## Human right ventricular myocardium in heart failure without right ventricular dysfunction versus non-failing donor hearts

Right ventricular muscle from men with advanced heart failure with reduced ejection fraction but preserved right ventricular function, taken at heart transplantation, was compared with tissue from unused donor hearts without heart failure. The donor hearts had been declined mainly for hemodynamic instability or moderate coronary disease.

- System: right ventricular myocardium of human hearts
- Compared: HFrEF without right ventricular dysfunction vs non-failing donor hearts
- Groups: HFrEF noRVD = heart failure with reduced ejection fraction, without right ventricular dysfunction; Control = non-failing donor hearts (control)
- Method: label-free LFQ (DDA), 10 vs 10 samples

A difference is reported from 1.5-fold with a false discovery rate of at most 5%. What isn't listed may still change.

Of 2751 proteins tested, 69 were higher and 59 lower in “HFrEF noRVD” than in “Control”.

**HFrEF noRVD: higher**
MYH11 [P35749]: 49-fold, 9/10 agree, q=0.004; APOA4 [P06727]: 6.9-fold, 10/10 agree, q=0.0003; ABAT [P80404]: 5.2-fold, 10/10 agree, q=0.01; LPL [P06858]: 4.8-fold, 10/10 agree, q=0.006; PLG [P00747]: 4.4-fold, 9/9 agree, q=0.01; POSTN [Q15063]: 4.1-fold, 8/9 agree, q=0.02; FCSK [Q8N0W3]: 3.7-fold, 7/7 agree, q=0.02; ACTA1 [P68133]: 3.7-fold, 10/10 agree, q=0.004; TUBB6 [Q9BUF5]: 3.5-fold, 10/10 agree, q=0.002; CA3 [P07451]: 3.5-fold, 10/10 agree, q=0.01; ANKRD1 [Q15327]: 3.3-fold, 10/10 agree, q=0.002; CAMK2B [Q13554]: 3.3-fold, 10/10 agree, q=0.003; FHL1 [Q13642]: 3.2-fold, 10/10 agree, q=0.0001; FLNC [Q14315]: 3.1-fold, 10/10 agree, q=0.0006; TUBB8 [Q3ZCM7]: 2.9-fold, 10/10 agree, q=0.005; MYH9 [P35579]: 2.9-fold, 10/10 agree, q=0.006; MYL9 [P24844]: 2.7-fold, 9/10 agree, q=0.03; TUBB [P07437]: 2.7-fold, 10/10 agree, q=0.001; TUBA4A [P68366]: 2.5-fold, 10/10 agree, q=0.002; CRYAB [P02511]: 2.4-fold, 10/10 agree, q=0.005; DNAJA4 [Q8WW22]: 2.4-fold, 10/10 agree, q=0.0005; GATM [P50440]: 2.4-fold, 9/10 agree, q=0.04; CSRP3 [P50461]: 2.2-fold, 10/10 agree, q=0.003; TUBB4A [P04350]: 2.2-fold, 10/10 agree, q=0.03; INPP4B [O15327]: 2.2-fold, 9/10 agree, q=0.02; ARHGAP1 [Q07960]: 2.1-fold, 10/10 agree, q=0.001; TUBA1A [Q71U36]: 2.1-fold, 10/10 agree, q=0.0005; PDLIM3 [Q53GG5]: 2.1-fold, 10/10 agree, q=0.007; HSPB6 [O14558]: 2.1-fold, 10/10 agree, q=0.001; CAMK2D [Q13557]: 2.1-fold, 10/10 agree, q=0.02.
CHMP4B [Q9H444]: 2.1-fold, 9/10 agree, q=0.009; PDLIM1 [O00151]: 2.1-fold, 9/10 agree, q=0.02; TUBB4B [P68371]: 2-fold, 10/10 agree, q=0.002; HSPB1 [P04792]: 2-fold, 10/10 agree, q=0.01; HSPA2 [P54652]: 2-fold, 10/10 agree, q=0.03; HSPA4L [O95757]: 2-fold, 9/10 agree, q=0.04; MYL6 [P60660]: 1.9-fold, 9/10 agree, q=0.009; GFM2 [Q969S9]: 1.9-fold, 10/10 agree, q=0.01; HNRNPM [P52272]: 1.9-fold, 10/10 agree, q=0.009; ANKMY2 [Q8IV38]: 1.9-fold, 10/10 agree, q=0.03; GSN [P06396]: 1.8-fold, 9/10 agree, q=0.02; CAND2 [O75155]: 1.8-fold, 10/10 agree, q=0.03; CRIP1 [P50238]: 1.8-fold, 9/10 agree, q=0.04; PDK1 [Q15118]: 1.7-fold, 10/10 agree, q=0.008; NUDT19 [A8MXV4]: 1.7-fold, 10/10 agree, q=0.01; ROCK2 [O75116]: 1.7-fold, 10/10 agree, q=0.04; TUBA8 [Q9NY65]: 1.7-fold, 10/10 agree, q=0.02; AKT1 [P31749]: 1.7-fold, 10/10 agree, q=0.004; TUFM [P49411]: 1.7-fold, 10/10 agree, q=0.02; OPA1 [O60313]: 1.7-fold, 9/10 agree, q=0.02; HSPB3 [Q12988]: 1.7-fold, 10/10 agree, q=0.03; MYO1C [O00159]: 1.7-fold, 10/10 agree, q=0.04; OXCT1 [P55809]: 1.7-fold, 10/10 agree, q=0.02; CLTC [Q00610]: 1.7-fold, 10/10 agree, q=0.02; ARIH2 [O95376]: 1.6-fold, 10/10 agree, q=0.02; NIPSNAP1 [Q9BPW8]: 1.6-fold, 9/10 agree, q=0.03; DNAJA2 [O60884]: 1.6-fold, 10/10 agree, q=0.04; DDAH1 [O94760]: 1.6-fold, 10/10 agree, q=0.04; DCAKD [Q8WVC6]: 1.6-fold, 9/10 agree, q=0.02; SLC25A5 [P05141]: 1.6-fold, 10/10 agree, q=0.03.
SGTA [O43765]: 1.6-fold, 9/10 agree, q=0.03; VCL [P18206]: 1.6-fold, 10/10 agree, q=0.005; ALDH4A1 [P30038]: 1.6-fold, 10/10 agree, q=0.001; NIPSNAP2 [O75323]: 1.6-fold, 9/10 agree, q=0.009; NUBPL [Q8TB37]: 1.6-fold, 10/10 agree, q=0.02; CSNK2A1/CSNK2A3 [P68400]: 1.6-fold, 9/10 agree, q=0.04; BAG6 [P46379]: 1.5-fold, 10/10 agree, q=0.005; KPNA4 [O00629]: 1.5-fold, 10/10 agree, q=0.006.

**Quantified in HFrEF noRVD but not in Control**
WDR37 [Q9Y2I8]: 9/10 replicates.

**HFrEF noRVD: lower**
HMGCS2 [P54868]: 20-fold, 6/6 agree, q=0.006; CRP [P02741]: 10-fold, 3/3 agree, q=0.005; LBP [P18428]: 3.6-fold, 10/10 agree, q=0.0005; LAMA2 [P24043]: 3.3-fold, 10/10 agree, q=1e-05; TNFAIP2 [Q03169]: 3.1-fold, 4/4 agree, q=0.02; CD14 [P08571]: 3-fold, 8/8 agree, q=0.009; LAMB1 [P07942]: 2.8-fold, 10/10 agree, q=1e-05; PDK4 [Q16654]: 2.8-fold, 10/10 agree, q=0.02; NRAP [Q86VF7]: 2.7-fold, 10/10 agree, q=0.02; LAMC1 [P11047]: 2.5-fold, 10/10 agree, q=3e-05; NID1 [P14543]: 2.5-fold, 10/10 agree, q=0.0005; LRG1 [P02750]: 2.3-fold, 10/10 agree, q=0.007; GNAO1 [P09471]: 2.2-fold, 8/8 agree, q=0.01; SELENBP1 [Q13228]: 2.1-fold, 10/10 agree, q=0.0005; KLHL31 [Q9H511]: 2.1-fold, 9/10 agree, q=0.02; GNS [P15586]: 2.1-fold, 5/5 agree, q=0.03; MRC1 [P22897]: 2.1-fold, 9/10 agree, q=0.002.
NUDT4/NUDT4B/NUDT11/… [Q9NZJ9]: 2-fold, 10/10 agree, q=0.003; COL28A1 [Q2UY09]: 2-fold, 5/5 agree, q=0.03; SERPINA3 [P01011]: 1.9-fold, 10/10 agree, q=0.04; CTSC [P53634]: 1.9-fold, 8/9 agree, q=0.04; STIM1 [Q13586]: 1.9-fold, 7/7 agree, q=0.03; CHDH [Q8NE62]: 1.8-fold, 9/9 agree, q=0.04; TP53I3 [Q53FA7]: 1.8-fold, 9/10 agree, q=0.04; C7 [P10643]: 1.8-fold, 9/10 agree, q=0.04; COL15A1 [P39059]: 1.8-fold, 10/10 agree, q=0.02; RALA [P11233]: 1.8-fold, 8/8 agree, q=0.001; FTL [P02792]: 1.8-fold, 10/10 agree, q=0.02; PYGM [P11217]: 1.8-fold, 10/10 agree, q=0.01; CDH13 [P55290]: 1.8-fold, 10/10 agree, q=0.005; ADSS1 [Q8N142]: 1.8-fold, 10/10 agree, q=0.001; APCS [P02743]: 1.8-fold, 9/10 agree, q=0.05; PALLD [Q8WX93]: 1.8-fold, 10/10 agree, q=0.002; ATP1A1 [P05023]: 1.8-fold, 10/10 agree, q=3e-05.
CKM [P06732]: 1.7-fold, 9/10 agree, q=0.001; SIAE [Q9HAT2]: 1.7-fold, 9/10 agree, q=0.005; GALK1 [P51570]: 1.7-fold, 9/10 agree, q=0.01; PGAM2 [P15259]: 1.7-fold, 9/10 agree, q=0.03; FKBP5 [Q13451]: 1.7-fold, 8/9 agree, q=0.03; HNRNPA2B1 [P22626]: 1.7-fold, 10/10 agree, q=0.02; ARSA [P15289]: 1.7-fold, 9/9 agree, q=0.03; PTER [Q96BW5]: 1.6-fold, 10/10 agree, q=0.005; PTGDS [P41222]: 1.6-fold, 9/10 agree, q=0.02; AAMDC [Q9H7C9]: 1.6-fold, 9/10 agree, q=0.04; PPT1 [P50897]: 1.6-fold, 10/10 agree, q=0.002; ATP2A2 [P16615]: 1.6-fold, 10/10 agree, q=3e-05; IDH1 [O75874]: 1.6-fold, 10/10 agree, q=0.001; MYOM1 [P52179]: 1.6-fold, 10/10 agree, q=0.02; LGALS3BP [Q08380]: 1.6-fold, 10/10 agree, q=0.009; LGALS1 [P09382]: 1.5-fold, 10/10 agree, q=0.02; LRP1 [Q07954]: 1.5-fold, 10/10 agree, q=0.01.
ACSS3 [Q9H6R3]: 1.5-fold, 10/10 agree, q=0.01; NID2 [Q14112]: 1.5-fold, 10/10 agree, q=0.02; MT-ND5 [P03915]: 1.5-fold, 10/10 agree, q=0.008; ALDH1A1 [P00352]: 1.5-fold, 10/10 agree, q=0.01; ASS1 [P00966]: 1.5-fold, 10/10 agree, q=0.02.

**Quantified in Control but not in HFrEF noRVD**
SAA1 [P0DJI8]: 10/10 replicates; SAA2 [P0DJI9]: 10/10 replicates; LDAF1 [Q96B96]: 8/10 replicates.

In failing tissue, MYH11 is higher (49-fold), as are periostin, skeletal alpha-actin, FHL1, filamin-C and tubulins, which point to structural remodelling and fibrosis. HMGCS2 (20-fold), C-reactive protein, LBP and CD14 are higher in donor tissue, and serum amyloid A was detected only there. These proteins likely reflect ketogenic and acute-phase responses in brain-dead donors rather than changes caused by heart failure.